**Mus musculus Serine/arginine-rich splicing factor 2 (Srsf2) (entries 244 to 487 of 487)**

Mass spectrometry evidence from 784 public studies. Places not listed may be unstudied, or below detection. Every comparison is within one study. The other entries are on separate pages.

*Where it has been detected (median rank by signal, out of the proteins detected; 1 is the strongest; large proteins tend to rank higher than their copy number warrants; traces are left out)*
cerebral cortex; no. 1200 of 4800 (12 studies, middle half 950 to 1900)
right ventricle; no. 1300 of 5000 (2 studies, 870 to 1700)
liver; no. 1200 of 4700 (84 studies, middle half 820 to 1800)
KP-1 cells; no. 1100 of 3600 (1 study)
brain; no. 1400 of 5200 (42 studies, middle half 900 to 1800)
hepatocytes; no. 1400 of 5300 (4 studies, 410 to 2800)
hypothalamus; no. 1100 of 3300 (7 studies, 520 to 2700)
lung neutrophils; no. 1200 of 4000 (2 studies, 400 to 2000)
submandibular gland; no. 1200 of 3900 (1 study)
saliva; no. 1000 of 2700 (1 study)
kidney cortex; no. 810 of 1700 (2 studies, 620 to 990)
bone marrow-derived dendritic cells; no. 1100 of 2900 (2 studies, 380 to 1700)
hippocampus; no. 1300 of 4200 (32 studies, middle half 840 to 1700)
pericytes; no. 1400 of 5000 (1 study)
cortical neurons (Mus musculus with West Nile virus); no. 1400 of 4800 (1 study)
synovial fluid cells; no. 1100 of 3100 (1 study)
LLC cells; no. 1500 of 5500 (1 study)
liver sinusoidal endothelial cells; no. 1700 of 6500 (1 study)
tibialis anterior muscle; no. 1000 of 2500 (2 studies, 810 to 1300)
cortex; no. 1200 of 3400 (2 studies, 1000 to 1400)
gastrocnemius muscle; no. 1200 of 3400 (4 studies, 1200 to 2500)
heart left ventricle; no. 1400 of 4200 (3 studies, 820 to 1700)
late 2-cell embryo; no. 1600 of 5200 (2 studies, 970 to 2200)
tendon; no. 1200 of 3000 (2 studies, 800 to 1600)
corpus callosum; no. 1600 of 5100 (2 studies, 800 to 2400)
pulmonary artery smooth muscle cells; no. 1100 of 2200 (1 study)
colon (Mus musculus with Citrobacter rodentium); no. 1600 of 4700 (1 study)
thalamus; no. 2200 of 8800 (1 study)
aortic root; no. 1100 of 2400 (1 study)
cecum; no. 1500 of 4200 (1 study)
liver endothelial cells; no. 1500 of 4100 (1 study)
lens; no. 1300 of 3100 (2 studies, 900 to 1700)
RIL-175 cells; no. 1000 of 1900 (1 study)
sperm; no. 1500 of 4200 (3 studies, 1200 to 2500)
1-cell embryo; no. 1200 of 2500 (1 study)
glomeruli; no. 2400 of 9700 (1 study)
skeletal muscle; no. 1500 of 3800 (9 studies, middle half 700 to 1800)
KPK cells; no. 1500 of 3700 (1 study)
forebrain; no. 1700 of 4700 (2 studies, 900 to 2400)
large intestine; no. 2100 of 7300 (1 study)
heart; no. 1500 of 3700 (28 studies, middle half 1000 to 1800)
peripheral nerve; no. 1300 of 2900 (1 study)
B16 cells; no. 1900 of 5600 (1 study)
mixed forebrain culture; no. 1400 of 3300 (1 study)
olfactory bulb; no. 1500 of 3600 (3 studies, 530 to 1800)
prefrontal cortex; no. 1900 of 5600 (4 studies, 1500 to 4300)
motor cortex; no. 1200 of 2100 (1 study)
late 1-cell embryo; no. 1900 of 5200 (2 studies, 1200 to 2600)
caudate putamen; no. 1000 of 1500 (1 study)
cortico-hippocampal neurons; no. 1600 of 3800 (1 study)
cochlea; no. 1000 of 1500 (1 study)
astrocytes; no. 2200 of 6800 (2 studies, 280 to 4100)
medial prefrontal cortex; no. 1300 of 2400 (1 study)
muscle satellite cells; no. 1400 of 2700 (1 study)
abscess interface (Mus musculus with Staphylococcus aureus); no. 1300 of 2200 (1 study)
diaphragm; no. 2100 of 6100 (1 study)
muscle; no. 1600 of 3500 (2 studies, 1500 to 1700)
striatum; no. 2000 of 5100 (9 studies, middle half 840 to 2200)
blood plasma; no. 1400 of 2400 (1 study)
full-grown oocytes; no. 1300 of 2200 (1 study)
2-cell embryo; no. 1300 of 2200 (1 study)
liver-recruited macrophages; no. 2000 of 4600 (1 study)
ear dermis; no. 1300 of 2000 (1 study)
E0771 cells; no. 2300 of 6000 (1 study)
MII oocytes; no. 2100 of 5200 (2 studies, 1300 to 2900)
oocytes and preimplantation embryos; no. 1500 of 2600 (1 study)
cerebrospinal fluid; no. 1600 of 2800 (1 study)
B16-F10 cells; no. 2700 of 7400 (1 study)
muscle-tendon junction; no. 1800 of 3400 (1 study)
cardiomyocytes; no. 2400 of 5800 (2 studies, 2000 to 2800)
left atrium; no. 2300 of 5300 (2 studies, 2100 to 2500)
bone marrow-derived dendritic cells (Mus musculus with Murine coronavirus); no. 1600 of 2600 (1 study)
lung fibroblasts; no. 2900 of 7100 (1 study)
midbrain; no. 2400 of 5100 (1 study)
right atrium; no. 2600 of 5500 (2 studies, 2100 to 3000)
colon epithelial cells; no. 2400 of 4700 (5 studies, 710 to 2700)
gonadal adipose tissue; no. 2800 of 6400 (1 study)
bone marrow inflammatory monocytes; no. 2900 of 6700 (1 study)
gastric epithelial cells; no. 2600 of 4400 (1 study)
cultured hippocampal neurons; no. 2700 of 4400 (1 study)
MIN6 cells; no. 3300 of 5600 (2 studies, 1300 to 5400)
embryo head; no. 3800 of 7400 (1 study)
ML-1 cells; no. 4000 of 7000 (1 study)
colon epithelium (Mus musculus with Citrobacter rodentium); no. 4000 of 6300 (1 study)

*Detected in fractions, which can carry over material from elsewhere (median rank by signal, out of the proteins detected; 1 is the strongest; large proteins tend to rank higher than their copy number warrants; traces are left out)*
liver, nucleus; no. 38 of 2800 (1 study)
brain, nucleus; no. 58 of 3100 (1 study)
dental epithelium, cytoplasm; no. 41 of 790 (1 study)
bone marrow, cytoplasm; no. 140 of 7300 (1 study)
pachytene/diplotene/diakinesis spermatocytes, chromatin; no. 82 of 2000 (1 study)
stem cells, chromatin; no. 120 of 4300 (1 study)
leptotene/zygotene spermatocytes, chromatin; no. 77 of 1700 (1 study)
embryonic stem cells, chromatin; no. 120 of 3200 (5 studies, 5 to 170)
bone marrow, membranes; no. 220 of 8500 (1 study)
RAW264.7 cells, extracellular vesicles; no. 76 of 930 (1 study)
early differentiated embryonic stem cells, chromatin; no. 160 of 4200 (1 study)
C2C12 cells, cytoplasm; no. 210 of 6900 (1 study)
embryonic stem cells, nuclear extract; no. 160 of 3200 (2 studies, 130 to 180)
hepatic stellate cells, cytosol; no. 170 of 3100 (1 study)
epiblast stem cells, chromatin; no. 190 of 4000 (1 study)
C2C12 cells, nucleus; no. 240 of 5800 (1 study)
embryonic stem cells, nucleus; no. 210 of 4200 (3 studies, 140 to 520)
brain, RNA-bound proteins (XRNAX); no. 85 of 670 (1 study)
cerebral cortex, cytosol; no. 320 of 8200 (1 study)
MIN6 cells, extracellular vesicles; no. 120 of 1100 (1 study)
retina outer nuclear layer, outer nuclear layer; no. 220 of 3200 (1 study)
forebrain excitatory neurons, nucleus; no. 220 of 2100 (1 study)
hepatic stellate cells, membranes; no. 300 of 3900 (1 study)
hippocampus, cytosol; no. 430 of 7800 (1 study)
liver, pericentric heterochromatin; no. 230 of 2100 (1 study)
pluripotent stem cells, chromatin; no. 370 of 5600 (1 study)
Neuro-2a cells, insoluble fraction; no. 140 of 800 (1 study)
cytotoxic T cells, culture medium; no. 180 of 1000 (1 study)
iKras PDAC cells, RNA-bound proteins (OOPS interface); no. 270 of 2200 (1 study)
small intestinal epithelial cells, cytosol; no. 420 of 4900 (1 study)
brain microvessels, microvascular fragments; no. 580 of 9100 (1 study)
mesothelial cells, cytosol; no. 400 of 4200 (1 study)
bone marrow neutrophils, neutrophil extracellular traps; no. 440 of 4600 (1 study)
liver, post-nuclear supernatant; no. 400 of 3800 (1 study)
pancreas, soluble fraction; no. 410 of 4000 (1 study)
embryonic stem cells, mitotic chromosomes; no. 370 of 3100 (1 study)
frontal cortex, synaptosomes; no. 450 of 3000 (1 study)
Neuro-2a cells, soluble fraction; no. 300 of 1300 (1 study)
3T3-J2 fibroblasts, culture medium; no. 280 of 1100 (1 study)
tail tendon, high salt/SDS extract; no. 290 of 1100 (1 study)
bone marrow neutrophils, neutrophil extracellular traps (Mus musculus with SFTS virus); no. 590 of 4200 (1 study)
cancer-associated fibroblasts, culture medium; no. 560 of 3400 (1 study)
cortical neuron soma, soma; no. 730 of 5800 (1 study)
dental epithelium, nucleus; no. 430 of 2000 (1 study)
primary hepatocytes, culture medium; no. 530 of 2900 (1 study)
small intestinal epithelial cells, membranes; no. 790 of 6400 (1 study)
hippocampus, soluble fraction; no. 390 of 1500 (1 study)
retina, membranes; no. 670 of 4200 (1 study)
mesothelial cells, membranes; no. 800 of 6000 (1 study)
heart left ventricle, soluble fraction; no. 660 of 3800 (1 study)
hepatocytes, culture medium; no. 410 of 1400 (1 study)
J774 macrophages, light membranes; no. 620 of 3100 (1 study)
induced regulatory T cells, cell surface; no. 540 of 2400 (1 study)
SCLC cells, extracellular vesicles; no. 540 of 2300 (1 study)
kidney, nuclear extract; no. 970 of 7200 (1 study)
liver, nuclear extract; no. 920 of 6500 (1 study)
pancreatic cancer cells, culture medium; no. 620 of 2800 (1 study)
gonadal white adipocytes, culture medium; no. 980 of 6900 (1 study)
T-cell blasts, exosomes; no. 690 of 3100 (1 study)
bone marrow-derived dendritic cells, phagosomes; no. 610 of 2300 (1 study)
embryonic stem cells, cytosol; no. 740 of 3300 (1 study)
8661 pancreatic cancer cells, culture medium; no. 660 of 2600 (1 study)
dermal microvascular endothelial cells, extracellular vesicles; no. 750 of 3300 (1 study)
tail tendon, soluble fraction; no. 690 of 2600 (1 study)
GT1-7 cells, mitochondria; no. 840 of 3400 (1 study)
skeletal muscle, soluble fraction; no. 820 of 3100 (1 study)
astrocytes, culture medium; no. 890 of 3400 (1 study)
spinal cord, insoluble fraction; no. 950 of 3800 (1 study)
embryonic fibroblasts, membranes; no. 1000 of 3700 (1 study)
lung, nuclear extract; no. 1500 of 7400 (1 study)
liver, membranes; no. 1000 of 3500 (1 study)
cerebral cortex, synaptoneurosomes; no. 1900 of 8600 (1 study)

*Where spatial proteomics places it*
nucleus; liver

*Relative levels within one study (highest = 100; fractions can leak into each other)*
spleen 100, skeletal muscle 98, cerebellum 52, kidney 50, down to heart 36
morula 100, blastocyst 56, 4-cell embryo 52, late 2-cell embryo 49, down to MII oocytes 35
liver nucleus 100, brain nucleus 97, liver pericentric heterochromatin 21, brain pericentric heterochromatin 1
microglia 100, cultured microglia 34, BV-2 cells 26
kidney 100, small intestine 99, bone marrow 89, lung 82, down to liver 35
paw skin 100, dorsal root ganglion 98, dorsal spinal cord 49, sciatic nerve 41
fractions of neural stem cells: cytosol 100, whole 53, nucleus 37
cone photoreceptors 100, rod photoreceptors 91, retina 15
fractions of 4T1 cells: small extracellular vesicles 100, blebbisomes 21, 2800 g pellet 10, large extracellular vesicles 7

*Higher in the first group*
low-quality vs standard-quality feeder layer, medium at 6 h — conditioned medium of lethally irradiated mouse 3T3-J2 fibroblast feeder cells — 1.7x (n=3)
blastocyst vs full-grown oocyte — blastocysts from C57BL/6J female x PWK/PhJ male mice, cultured in vitro from 8-cell embryos vs full-grown oocytes of C57BL/6J female mice — 14x (n=2)
4 weeks high-fat diet then 4 weeks chow vs 8 weeks regular chow — epididymal visceral white adipose tissue of mice — 2.7x (n=5)
LPS (6 h) vs untreated — immortalized mouse macrophages (wild type) — 1.5x (n=3)
wild-type Citrobacter rodentium infection vs uninfected — intestinal epithelial cells isolated from the colon of mice — 1.7x (n=2)
unilateral ureteral obstruction vs sham operation — kidney of adult mice — 1.9x (n=5)
Apc/Smad4 intestinal cancer cachexia vs wild-type littermates, females — liver of C57BL/6N-background mice — 1.3x (n=2)
Apc/Smad4 intestinal cancer cachexia vs wild-type littermates, males — liver of C57BL/6N-background mice — 1.3x (n=2)
high-fat diet alternating with ketogenic diet vs high-fat diet alone — liver of adult male C57BL/6J mice — 2.4x (n=2)
IgE and IL-4 vs untreated — cultured primary mouse mast cells — 1.5x (n=4)
morula vs 8-cell embryo — mouse oocytes and preimplantation embryos — 2.4x (n=3)

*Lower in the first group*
4 weeks vs 1 week of age — brain of C57BL/6J mice — 1.8x (n=9)
AICAR (0.5 mM, 6 h) vs untreated — conditioned serum-free medium of differentiated C2C12 myotubes — 1.5x (n=5)
insulin (10 nM, 6 h) vs untreated — conditioned serum-free medium of differentiated C2C12 myotubes — 1.6x (n=5)
CD3/CD28 activation for 48 h vs non-stimulated, empty vector — primary CD4+ T cells from mice transduced with an empty vector — 1.8x (n=4)
CD3/CD28 stimulation for 48 h vs not stimulated, Foxk1 knockout — CD8+ T cells from wild-type mice — 1.7x (n=4)
CRM12 C. rodentium-attached cells (6 dpi) vs uninfected — EpCAM+ colonic epithelial cells sorted from distal colon of C57BL/6 mice — 1.3x (n=3)
CYLD-deficient vs wild-type, day 4 of reprogramming — mouse embryonic fibroblasts and early iPSC colonies during reprogramming with Yamanaka factors — 1.7x (n=3)
day 4 neutrophils vs day 0 progenitors, control cells — neutrophils differentiated from mouse Hoxb8 cells for 4 days vs mouse Hoxb8 cell-derived progenitors, before differentiation — 1.6x (n=3)
Coxiella burnetii infection vs uninfected — extracellular vesicles from J774 mouse macrophage cultures — 1.5x
4 weeks vs 1 week of age — kidney of C57BL/6J mice — 1.7x (n=10)
postnatal day 1 vs embryonic day 15.5, wild type — whole lenses of postnatal day 1 C57BL/6J mice vs whole lenses of embryonic day 15.5 C57BL/6J mice — 1.4x (n=3)
alectinib vs DMSO — mouse lung tumor-derived cells expressing Eml4-Alk variant 1 — 2x (n=4)
lorlatinib vs DMSO — mouse lung tumor-derived cells expressing Eml4-Alk variant 1 — 2x (n=4)
postnatal day 5 vs day 2 — oocytes isolated from mouse ovaries — 1.6x (n=6)
postnatal day 15 vs day 10 — oocytes isolated from mouse ovaries — 1.7x (n=6)
24 h 2D culture of primary hepatocytes vs whole liver — primary hepatocytes isolated from liver of adult male C57BL/6NTac mice and 2D-cultured vs liver of adult male C57BL/6NTac mice — 2x (n=8)
AdipoR1 knockout vs wild type — neural retina of mice — 1.6x (n=6)

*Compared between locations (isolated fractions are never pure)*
pericentric heterochromatin vs whole nuclei, brain — Mus musculus brain — 89x lower (n=3)
brain capillary fraction vs whole brain lysate — Mus musculus — 2x higher (n=4)
isolated brain endothelial cells vs full brain tissue — Mus musculus — 6.4x higher (n=4)
cerebellum vs hippocampus, males — Mus musculus synaptic membranes — 3.6x higher (n=4)
dorsal spinal cord vs dorsal root ganglia — Mus musculus — 1.9x lower (n=6)
heart vs skeletal muscle — Mus musculus — 2.7x lower (n=4)
left atrium vs left ventricle — heart tissue of mice — 1.6x lower (n=3)
pericentric heterochromatin vs whole nuclei, liver — Mus musculus liver — 5.7x lower (n=3)
liver vs brain — Mus musculus — 1.4x lower (n=2)
lung vs liver — Mus musculus membranes — 4.8x higher (n=3)
nucleus vs cytosol — mouse neural stem cells — 2.5x lower (n=4)
podocytes vs endothelial cells — Mus musculus — 1.6x lower (n=5)
preCFU-E vs preMegE, both wild type — Mus musculus — 1.7x lower (n=3)
outer nuclear layer vs photoreceptor segments, in control mice — Mus musculus — 8.1x higher (n=6)
TIS vs parental cell lysate — Mus musculus T-cell blasts — 4.3x lower (n=3)
exosomes vs parental cell lysate — Mus musculus T-cell blasts — 3x lower (n=3)

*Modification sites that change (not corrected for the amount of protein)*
S101 phosphorylation (Q62093): TrkC D240A;D242A knock-in vs wild type — cortex of 4-6 week-old mice — 1.8x lower (n=4)
S185 phosphorylation (Q62093): JAK2 V617F vs wild-type JAK2, both untreated — mouse Ba/F3 pro-B cells expressing JAK2 — 1.7x higher (n=4)
S185 phosphorylation (Q62093): EPO vs untreated, wild-type JAK2 — mouse Ba/F3 pro-B cells expressing JAK2 — 2.9x higher (n=4)
S185 phosphorylation (Q62093): ruxolitinib and EPO vs EPO alone, wild-type JAK2 — mouse Ba/F3 pro-B cells expressing JAK2 — 2x higher (n=4)
S187 phosphorylation (Q62093): dexamethasone vs untreated, both insulin-stimulated — mouse 3T3-L1 adipocytes differentiated in culture — 1.6x higher (n=4)
S187 phosphorylation (Q62093): TNF vs untreated, both insulin-stimulated — mouse 3T3-L1 adipocytes differentiated in culture — 1.7x higher (n=4)
S189 phosphorylation (Q62093): dexamethasone vs untreated, both insulin-stimulated — mouse 3T3-L1 adipocytes differentiated in culture — 1.7x higher (n=4)
S189 phosphorylation (Q62093): TNF vs untreated, both insulin-stimulated — mouse 3T3-L1 adipocytes differentiated in culture — 1.7x higher (n=4)
S189 phosphorylation (Q62093): antimycin A vs untreated, both insulin-stimulated — mouse 3T3-L1 adipocytes differentiated in culture — 1.6x higher (n=4)
S189 phosphorylation (Q62093): JAK2 V617F vs wild-type JAK2, both untreated — mouse Ba/F3 pro-B cells expressing JAK2 — 1.5x lower (n=4)
S189 phosphorylation (Q62093): MEK inhibitor vs DMSO — mouse Ba/F3 pro-B cells expressing JAK2 V617F — 1.6x higher (n=4)
S189 phosphorylation (Q62093): full-length Fgfr2 overexpression vs GFP — mouse NMuMG mammary epithelial cells stably expressing the indicated construct — 7.9x lower (n=4)
S191 phosphorylation (Q62093): dexamethasone vs untreated, both insulin-stimulated — mouse 3T3-L1 adipocytes differentiated in culture — 1.8x higher (n=4)
S191 phosphorylation (Q62093): TNF vs untreated, both insulin-stimulated — mouse 3T3-L1 adipocytes differentiated in culture — 1.8x higher (n=4)
S191 phosphorylation (Q62093): antimycin A vs untreated, both insulin-stimulated — mouse 3T3-L1 adipocytes differentiated in culture — 1.6x higher (n=4)
S191 phosphorylation (Q62093): JAK2 V617F vs wild-type JAK2, both untreated — mouse Ba/F3 pro-B cells expressing JAK2 — 1.5x lower (n=4)
S191 phosphorylation (Q62093): MEK inhibitor vs DMSO — mouse Ba/F3 pro-B cells expressing JAK2 V617F — 1.6x higher (n=4)
S202 phosphorylation (Q62093): JAK2 V617F vs wild-type JAK2, both untreated — mouse Ba/F3 pro-B cells expressing JAK2 — 1.6x higher (n=4)
S202 phosphorylation (Q62093): EPO vs untreated, wild-type JAK2 — mouse Ba/F3 pro-B cells expressing JAK2 — 2.5x higher (n=4)
S202 phosphorylation (Q62093): ruxolitinib and EPO vs EPO alone, wild-type JAK2 — mouse Ba/F3 pro-B cells expressing JAK2 — 1.6x lower (n=4)
S206 phosphorylation (Q62093): dexamethasone vs untreated, both insulin-stimulated — mouse 3T3-L1 adipocytes differentiated in culture — 2.4x higher (n=4)
S206 phosphorylation (Q62093): JAK2 V617F vs wild-type JAK2, both untreated — mouse Ba/F3 pro-B cells expressing JAK2 — 1.6x higher (n=4)
S206 phosphorylation (Q62093): day 3 vs day 1 after plating, Erk1 R84H — mouse NIH3T3 cell clones stably expressing human Erk1 — 1.9x higher (n=3)
S208 phosphorylation (Q62093): dexamethasone vs untreated, both insulin-stimulated — mouse 3T3-L1 adipocytes differentiated in culture — 2.3x higher (n=4)
S208 phosphorylation (Q62093): JAK2 V617F vs wild-type JAK2, both untreated — mouse Ba/F3 pro-B cells expressing JAK2 — 1.9x higher (n=4)
S208 phosphorylation (Q62093): EPO vs untreated, wild-type JAK2 — mouse Ba/F3 pro-B cells expressing JAK2 — 1.6x higher (n=4)
S208 phosphorylation (Q62093): pilocarpine-induced status epilepticus vs mock treatment, both 24 h after, diazepam given to both — hippocampus of adult male C57BL/6N mice — 1.5x higher (n=4)
S208 phosphorylation (Q62093): 32 °C vs 37 °C, both in 350 mOsm/l medium — quiescent primary lung fibroblasts from mice, grown to confluence in culture — 1.3x higher (n=2)
S208 phosphorylation (Q62093): day 3 vs day 1 after plating, Erk1 R84H — mouse NIH3T3 cell clones stably expressing human Erk1 — 1.9x higher (n=3)
S212 phosphorylation (Q62093): dexamethasone vs untreated, both insulin-stimulated — mouse 3T3-L1 adipocytes differentiated in culture — 2.3x higher (n=4)
S26 phosphorylation (Q62093): JAK2 V617F vs wild-type JAK2, both untreated — mouse Ba/F3 pro-B cells expressing JAK2 — 2.1x lower (n=4)
S26 phosphorylation (Q62093): 32 °C vs 37 °C, both in 350 mOsm/l medium — quiescent primary lung fibroblasts from mice, grown to confluence in culture — 1.6x lower (n=2)
T25 phosphorylation (Q62093): 32 °C vs 37 °C, both in 350 mOsm/l medium — quiescent primary lung fibroblasts from mice, grown to confluence in culture — 3.2x lower (n=2)